**Whole-cell proteome of human PC3 prostate cancer cells after 72 h in DMSO vehicle [1-279 of 3908]**

PC3 is a human prostate cancer cell line derived from a bone metastasis. It is androgen-independent and highly migratory. These cells were grown in serum-containing medium, given DMSO vehicle for 72 hours as the control arm of a drug study, then lysed whole and analysed by label-free proteomics.

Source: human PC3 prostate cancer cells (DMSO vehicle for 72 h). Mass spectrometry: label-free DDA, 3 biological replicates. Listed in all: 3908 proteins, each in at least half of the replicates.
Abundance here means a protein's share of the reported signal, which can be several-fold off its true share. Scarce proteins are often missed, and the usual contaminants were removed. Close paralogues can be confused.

| gene name | protein | abundance (%) |
| --- | --- | --- |
| ACTB | Actin, cytoplasmic 1 | 3.1 |
| EEF1A1 | Elongation factor 1-alpha 1 | 3 |
| TUBB | Tubulin beta chain | 2.2 |
| GAPDH | Glyceraldehyde-3-phosphate dehydrogenase | 1.7 |
| HSP90AA1 | Heat shock protein HSP 90-alpha | 1.6 |
| TUBA1A | Tubulin alpha-1A chain | 1.5 |
| PKM | Pyruvate kinase PKM | 1.3 |
| LDHA | L-lactate dehydrogenase A chain | 1.3 |
| ANXA2 | Annexin A2 | 1.2 |
| NME1 | Nucleoside diphosphate kinase A | 1.1 |
| HSPD1 | 60 kDa heat shock protein, mitochondrial | 1 |
| HSP90AB1 | Heat shock protein HSP 90-beta | 0.91 |
| HSPA8 | Heat shock cognate 71 kDa protein | 0.9 |
| H2AC4 | Histone H2A type 1-B/E | 0.86 |
| FLNA | Filamin-A | 0.85 |
| EEF2 | Elongation factor 2 | 0.72 |
| YWHAZ | 14-3-3 protein zeta/delta | 0.69 |
| ENO1 | Alpha-enolase | 0.69 |
| FLNB | Filamin-B | 0.67 |
| AHNAK | Neuroblast differentiation-associated protein AHNAK | 0.66 |
| PRDX6 | Peroxiredoxin-6 | 0.63 |
| HSP90B1 | Endoplasmin | 0.57 |
| H2BC12 | Histone H2B type 1-K | 0.56 |
| CLTC | Clathrin heavy chain 1 | 0.56 |
| PGK1 | Phosphoglycerate kinase 1 | 0.55 |
| PRDX1 | Peroxiredoxin-1 | 0.54 |
| TUBA1C | Tubulin alpha-1C chain | 0.49 |
| PLEC | Plectin | 0.47 |
| PPIA | Peptidyl-prolyl cis-trans isomerase A | 0.45 |
| ATP5F1B | ATP synthase F(1) complex subunit beta, mitochondrial | 0.45 |
| EIF4A1 | Eukaryotic initiation factor 4A-I | 0.44 |
| VCL | Vinculin | 0.44 |
| SLC25A5 | ADP/ATP translocase 2 | 0.41 |
| H1-3 | Histone H1.3 | 0.41 |
| CSE1L | Exportin-2 | 0.4 |
| ATP5F1A | ATP synthase F(1) complex subunit alpha, mitochondrial | 0.4 |
| ACTN1 | Alpha-actinin-1 | 0.37 |
| MYH9 | Myosin-9 | 0.37 |
| EEF1G | Elongation factor 1-gamma | 0.37 |
| HSPE1 | 10 kDa heat shock protein, mitochondrial | 0.36 |
| PFN1 | Profilin-1 | 0.35 |
| NCL | Nucleolin | 0.35 |
| VIM | Vimentin | 0.33 |
| VDAC2 | Non-selective voltage-gated ion channel VDAC2 | 0.33 |
| DYNC1H1 | Cytoplasmic dynein 1 heavy chain 1 | 0.33 |
| PRKDC | DNA-dependent protein kinase catalytic subunit | 0.32 |
| CFL1 | Cofilin-1 | 0.32 |
| HSPA5 | Endoplasmic reticulum chaperone BiP | 0.31 |
| RAN | GTP-binding nuclear protein Ran | 0.31 |
| PABPC1 | Polyadenylate-binding protein 1 | 0.3 |
| ANXA5 | Annexin A5 | 0.3 |
| KPNB1 | Importin subunit beta-1 | 0.3 |
| MDH2 | Malate dehydrogenase, mitochondrial | 0.29 |
| GANAB | Neutral alpha-glucosidase AB | 0.29 |
| NME2 | Nucleoside diphosphate kinase B | 0.29 |
| PDIA3 | Protein disulfide-isomerase A3 | 0.27 |
| CCT8 | T-complex protein 1 subunit theta | 0.27 |
| TFRC | Transferrin receptor protein 1 | 0.27 |
| H4C1 | Histone H4 | 0.26 |
| RPL13 | Large ribosomal subunit protein eL13 | 0.26 |
| FASN | Fatty acid synthase | 0.26 |
| FLNC | Filamin-C | 0.25 |
| LRRC59 | Leucine-rich repeat-containing protein 59 | 0.25 |
| NPM1 | Nucleophosmin | 0.25 |
| PTBP1 | Polypyrimidine tract-binding protein 1 | 0.24 |
| RPSA | Small ribosomal subunit protein uS2 | 0.24 |
| CALR | Calreticulin | 0.24 |
| HSPA1B | Heat shock 70 kDa protein 1B | 0.23 |
| EEF1D | Elongation factor 1-delta | 0.23 |
| PLS3 | Plastin-3 | 0.23 |
| RPS4X | Small ribosomal subunit protein eS4, X isoform | 0.23 |
| P4HB | Protein disulfide-isomerase | 0.23 |
| TPI1 | Triosephosphate isomerase | 0.23 |
| RPS13 | Small ribosomal subunit protein uS15 | 0.22 |
| HNRNPK | Heterogeneous nuclear ribonucleoprotein K | 0.22 |
| CYCS | Cytochrome c | 0.22 |
| HSPA9 | Stress-70 protein, mitochondrial | 0.22 |
| ALDH1A3 | Retinaldehyde dehydrogenase 3 | 0.21 |
| ALDOA | Fructose-bisphosphate aldolase A | 0.21 |
| MSN | Moesin | 0.21 |
| LDHB | L-lactate dehydrogenase B chain | 0.21 |
| ACTC1 | Actin, alpha cardiac muscle 1 | 0.21 |
| RPS3 | Small ribosomal subunit protein uS3 | 0.21 |
| RACK1 | Small ribosomal subunit protein RACK1 | 0.2 |
| DDX5 | Probable ATP-dependent RNA helicase DDX5 | 0.2 |
| SLC25A3 | Solute carrier family 25 member 3 | 0.2 |
| RPL6 | Large ribosomal subunit protein eL6 | 0.2 |
| LMNA | Prelamin-A/C | 0.2 |
| CCT2 | T-complex protein 1 subunit beta | 0.2 |
| VCP | Transitional endoplasmic reticulum ATPase | 0.2 |
| AHCY | Adenosylhomocysteinase | 0.2 |
| TAGLN2 | Transgelin-2 | 0.2 |
| MYOF | Myoferlin | 0.2 |
| UBA1 | Ubiquitin-like modifier-activating enzyme 1 | 0.2 |
| RPLP0 | Large ribosomal subunit protein uL10 | 0.2 |
| RPL7A | Large ribosomal subunit protein eL8 | 0.2 |
| HNRNPA2B1 | Heterogeneous nuclear ribonucleoproteins A2/B1 | 0.2 |
| CCT5 | T-complex protein 1 subunit epsilon | 0.19 |
| RPL4 | Large ribosomal subunit protein uL4 | 0.19 |
| MTHFD1 | C-1-tetrahydrofolate synthase, cytoplasmic | 0.18 |
| LRPPRC | Leucine-rich PPR motif-containing protein, mitochondrial | 0.18 |
| FSCN1 | Fascin | 0.18 |
| PAICS | Bifunctional phosphoribosylaminoimidazole carboxylase/phosphoribosylaminoimidazole succinocarboxamide synthetase | 0.18 |
| HNRNPU | Heterogeneous nuclear ribonucleoprotein U | 0.18 |
| HNRNPM | Heterogeneous nuclear ribonucleoprotein M | 0.18 |
| CCT3 | T-complex protein 1 subunit gamma | 0.18 |
| PARP1 | Poly [ADP-ribose] polymerase 1 | 0.18 |
| CANX | Calnexin | 0.17 |
| PPIB | Peptidyl-prolyl cis-trans isomerase B | 0.17 |
| RPS2 | Small ribosomal subunit protein uS5 | 0.16 |
| CCT7 | T-complex protein 1 subunit eta | 0.16 |
| TCP1 | T-complex protein 1 subunit alpha | 0.16 |
| HMGB1 | High mobility group protein B1 | 0.16 |
| IPO5 | Importin-5 | 0.16 |
| RPL12 | Large ribosomal subunit protein uL11 | 0.16 |
| LGALS1 | Galectin-1 | 0.16 |
| DHX9 | ATP-dependent RNA helicase A | 0.15 |
| RPL27 | Large ribosomal subunit protein eL27 | 0.15 |
| TLN1 | Talin-1 | 0.15 |
| ITGB1 | Integrin beta-1 | 0.15 |
| EIF5A | Eukaryotic translation initiation factor 5A-1 | 0.15 |
| KRT19 | Keratin, type I cytoskeletal 19 | 0.15 |
| PDIA4 | Protein disulfide-isomerase A4 | 0.15 |
| NPEPPS | Puromycin-sensitive aminopeptidase | 0.14 |
| PPA1 | Inorganic pyrophosphatase | 0.14 |
| RPLP2 | Large ribosomal subunit protein P2 | 0.14 |
| TRIM28 | Transcription intermediary factor 1-beta | 0.14 |
| PHB1 | Prohibitin 1 | 0.14 |
| RPS25 | Small ribosomal subunit protein eS25 | 0.14 |
| PCBP1 | Poly(rC)-binding protein 1 | 0.14 |
| SYNCRIP | Heterogeneous nuclear ribonucleoprotein Q | 0.14 |
| XRCC5 | X-ray repair cross-complementing protein 5 | 0.14 |
| PDIA6 | Protein disulfide-isomerase A6 | 0.14 |
| IPO7 | Importin-7 | 0.14 |
| DDX39A | ATP-dependent RNA helicase DDX39A | 0.14 |
| STIP1 | Stress-induced-phosphoprotein 1 | 0.13 |
| SPTAN1 | Spectrin alpha chain, non-erythrocytic 1 | 0.13 |
| TXNRD1 | Thioredoxin reductase 1, cytoplasmic | 0.13 |
| PHB2 | Prohibitin-2 | 0.13 |
| XPO1 | Exportin-1 | 0.13 |
| RPL10A | Large ribosomal subunit protein uL1 | 0.13 |
| GCN1 | Stalled ribosome sensor GCN1 | 0.13 |
| RAB10 | Ras-related protein Rab-10 | 0.13 |
| CS | Citrate synthase, mitochondrial | 0.13 |
| RPL22 | Large ribosomal subunit protein eL22 | 0.13 |
| EEF1B2 | Elongation factor 1-beta | 0.13 |
| CCT6A | T-complex protein 1 subunit zeta | 0.13 |
| HNRNPA1 | Heterogeneous nuclear ribonucleoprotein A1 | 0.13 |
| PTGES3 | Prostaglandin E synthase 3 | 0.13 |
| CCT4 | T-complex protein 1 subunit delta | 0.13 |
| KRT7 | Keratin, type II cytoskeletal 7 | 0.13 |
| SND1 | Staphylococcal nuclease domain-containing protein 1 | 0.12 |
| GSTP1 | Glutathione S-transferase P | 0.12 |
| RPS3A | Small ribosomal subunit protein eS1 | 0.12 |
| PYGB | Glycogen phosphorylase, brain form | 0.12 |
| RPS26 | Small ribosomal subunit protein eS26 | 0.12 |
| PRDX2 | Peroxiredoxin-2 | 0.12 |
| XRCC6 | X-ray repair cross-complementing protein 6 | 0.12 |
| TUBA4A | Tubulin alpha-4A chain | 0.12 |
| HSPH1 | Heat shock protein 105 kDa | 0.12 |
| TKT | Transketolase | 0.12 |
| EPRS1 | Bifunctional glutamate/proline--tRNA ligase | 0.12 |
| MATR3 | Matrin-3 | 0.11 |
| RTN4 | Reticulon-4 | 0.11 |
| RPS18 | Small ribosomal subunit protein uS13 | 0.11 |
| PSMD2 | 26S proteasome non-ATPase regulatory subunit 2 | 0.11 |
| RPS7 | Small ribosomal subunit protein eS7 | 0.11 |
| COPA | Coatomer subunit alpha | 0.11 |
| PPP2R1A | Serine/threonine-protein phosphatase 2A 65 kDa regulatory subunit A alpha isoform | 0.11 |
| HK1 | Hexokinase-1 | 0.11 |
| EIF2S1 | Eukaryotic translation initiation factor 2 subunit 1 | 0.11 |
| RPL14 | Large ribosomal subunit protein eL14 | 0.11 |
| QARS1 | Glutamine--tRNA ligase | 0.11 |
| EIF2S3 | Eukaryotic translation initiation factor 2 subunit 3 | 0.11 |
| RPL24 | Large ribosomal subunit protein eL24 | 0.11 |
| SHMT2 | Serine hydroxymethyltransferase, mitochondrial | 0.11 |
| RPL18 | Large ribosomal subunit protein eL18 | 0.11 |
| GPI | Glucose-6-phosphate isomerase | 0.11 |
| ANXA1 | Annexin A1 | 0.11 |
| EIF3B | Eukaryotic translation initiation factor 3 subunit B | 0.11 |
| AP2B1 | AP-2 complex subunit beta | 0.11 |
| AP2A1 | AP-2 complex subunit alpha-1 | 0.1 |
| VDAC1 | Non-selective voltage-gated ion channel VDAC1 | 0.1 |
| RPN2 | Dolichyl-diphosphooligosaccharide--protein glycosyltransferase subunit 2 | 0.1 |
| DDX21 | Nucleolar RNA helicase 2 | 0.1 |
| CAD | Multifunctional protein CAD | 0.1 |
| SEC24C | Protein transport protein Sec24C | 0.1 |
| RPS9 | Small ribosomal subunit protein uS4 | 0.1 |
| RPS17 | Small ribosomal subunit protein eS17 | 0.099 |
| ARF4 | ADP-ribosylation factor 4 | 0.099 |
| SNRNP200 | U5 small nuclear ribonucleoprotein 200 kDa helicase | 0.099 |
| CSTB | Cystatin-B | 0.099 |
| FABP5 | Fatty acid-binding protein 5 | 0.098 |
| MAP4 | Microtubule-associated protein 4 | 0.098 |
| SPTBN1 | Spectrin beta chain, non-erythrocytic 1 | 0.097 |
| ADK | Adenosine kinase | 0.096 |
| RPL7 | Large ribosomal subunit protein uL30 | 0.094 |
| ILF2 | Interleukin enhancer-binding factor 2 | 0.094 |
| KHSRP | Far upstream element-binding protein 2 | 0.094 |
| PRKCSH | Glucosidase 2 subunit beta | 0.094 |
| RPLP1 | Large ribosomal subunit protein P1 | 0.093 |
| EEF1A2 | Elongation factor 1-alpha 2 | 0.093 |
| ANXA6 | Annexin A6 | 0.092 |
| HADHA | Trifunctional enzyme subunit alpha, mitochondrial | 0.091 |
| ANXA11 | Annexin A11 | 0.09 |
| FH | Fumarate hydratase, mitochondrial | 0.09 |
| PRPF19 | Pre-mRNA-processing factor 19 | 0.089 |
| NAP1L1 | Nucleosome assembly protein 1-like 1 | 0.089 |
| RPS6 | Small ribosomal subunit protein eS6 | 0.088 |
| PRDX5 | Peroxiredoxin-5, mitochondrial | 0.088 |
| RPS16 | Small ribosomal subunit protein uS9 | 0.087 |
| TUBB4B | Tubulin beta-4B chain | 0.087 |
| RPL27A | Large ribosomal subunit protein uL15 | 0.086 |
| GART | Trifunctional purine biosynthetic protein adenosine-3 | 0.084 |
| RPN1 | Dolichyl-diphosphooligosaccharide--protein glycosyltransferase subunit 1 | 0.084 |
| DDB1 | DNA damage-binding protein 1 | 0.083 |
| DDOST | Dolichyl-diphosphooligosaccharide--protein glycosyltransferase 48 kDa subunit | 0.083 |
| RPS27A | Ubiquitin-ribosomal protein eS31 fusion protein | 0.083 |
| RPS8 | Small ribosomal subunit protein eS8 | 0.083 |
| CKAP4 | Cytoskeleton-associated protein 4 | 0.083 |
| RPL9 | Large ribosomal subunit protein uL6 | 0.083 |
| HMGA1 | High mobility group protein HMG-I/HMG-Y | 0.082 |
| RPS19 | Small ribosomal subunit protein eS19 | 0.082 |
| GDI2 | Rab GDP dissociation inhibitor beta | 0.082 |
| HNRNPDL | Heterogeneous nuclear ribonucleoprotein D-like | 0.081 |
| G6PD | Glucose-6-phosphate 1-dehydrogenase | 0.081 |
| KRT8 | Keratin, type II cytoskeletal 8 | 0.081 |
| HSD17B10 | 3-hydroxyacyl-CoA dehydrogenase type-2 | 0.08 |
| RBBP7 | Histone-binding protein RBBP7 | 0.08 |
| TUFM | Elongation factor Tu, mitochondrial | 0.079 |
| RPL23 | Large ribosomal subunit protein uL14 | 0.079 |
| HYOU1 | Hypoxia up-regulated protein 1 | 0.079 |
| RPL11 | Large ribosomal subunit protein uL5 | 0.079 |
| ATIC | Bifunctional purine biosynthesis protein ATIC | 0.079 |
| COPG1 | Coatomer subunit gamma-1 | 0.079 |
| IQGAP1 | Ras GTPase-activating-like protein IQGAP1 | 0.078 |
| DECR1 | 2,4-dienoyl-CoA reductase [(3E)-enoyl-CoA-producing], mitochondrial | 0.078 |
| PA2G4 | Proliferation-associated protein 2G4 | 0.078 |
| ANXA7 | Annexin A7 | 0.078 |
| RPL5 | Large ribosomal subunit protein uL18 | 0.077 |
| EIF4G1 | Eukaryotic translation initiation factor 4 gamma 1 | 0.077 |
| DARS1 | Aspartate--tRNA ligase, cytoplasmic | 0.077 |
| PAPSS1 | Bifunctional 3'-phosphoadenosine 5'-phosphosulfate synthase 1 | 0.076 |
| PDCD6IP | Programmed cell death 6-interacting protein | 0.076 |
| ILF3 | Interleukin enhancer-binding factor 3 | 0.076 |
| CLIC1 | Chloride intracellular channel protein 1 | 0.075 |
| TALDO1 | Transaldolase | 0.074 |
| KPNA2 | Importin subunit alpha-1 | 0.074 |
| IMPDH2 | Inosine-5'-monophosphate dehydrogenase 2 | 0.074 |
| PCBP2 | Poly(rC)-binding protein 2 | 0.074 |
| CAND1 | Cullin-associated NEDD8-dissociated protein 1 | 0.074 |
| PGAM1 | Phosphoglycerate mutase 1 | 0.074 |
| RPS15A | Small ribosomal subunit protein uS8 | 0.073 |
| CTSD | Cathepsin D | 0.073 |
| RARS1 | Arginine--tRNA ligase, cytoplasmic | 0.072 |
| PRMT1 | Protein arginine N-methyltransferase 1 | 0.072 |
| RPS10 | Small ribosomal subunit protein eS10 | 0.072 |
| ACLY | ATP-citrate synthase | 0.072 |
| ESYT1 | Extended synaptotagmin-1 | 0.071 |
| RAB7A | Ras-related protein Rab-7a | 0.071 |
| DDX3X | ATP-dependent RNA helicase DDX3X | 0.071 |
| RPS12 | Small ribosomal subunit protein eS12 | 0.07 |
| USP47 | Ubiquitin carboxyl-terminal hydrolase 47 | 0.069 |
| ATP5PO | ATP synthase peripheral stalk subunit OSCP, mitochondrial | 0.069 |
| TGM2 | Protein-glutamine gamma-glutamyltransferase 2 | 0.069 |
| PSMD1 | 26S proteasome non-ATPase regulatory subunit 1 | 0.069 |
| YWHAQ | 14-3-3 protein theta | 0.069 |
| KIFBP | KIF-binding protein | 0.069 |
| EIF3A | Eukaryotic translation initiation factor 3 subunit A | 0.068 |
| RPS20 | Small ribosomal subunit protein uS10 | 0.068 |
| SOD1 | Superoxide dismutase [Cu-Zn] | 0.068 |
| HSPB1 | Heat shock protein beta-1 | 0.068 |
| SLC25A6 | ADP/ATP translocase 3 | 0.068 |
| NSF | Vesicle-fusing ATPase | 0.068 |
| TNPO1 | Transportin-1 | 0.067 |
| RPL30 | Large ribosomal subunit protein eL30 | 0.067 |
| MYBBP1A | Myb-binding protein 1A | 0.067 |
| PSMC1 | 26S proteasome regulatory subunit 4 | 0.067 |
| G3BP1 | Ras GTPase-activating protein-binding protein 1 | 0.067 |

Cytoskeletal proteins (actin, tubulins, filamins, plectin), translation factors, glycolytic enzymes and chaperones make up the top of the list, as expected for a proliferating cultured cell. Focal adhesion and actomyosin components such as vinculin, alpha-actinin-1, myosin-9 and vimentin also rank high, in keeping with a motile mesenchymal-like carcinoma line.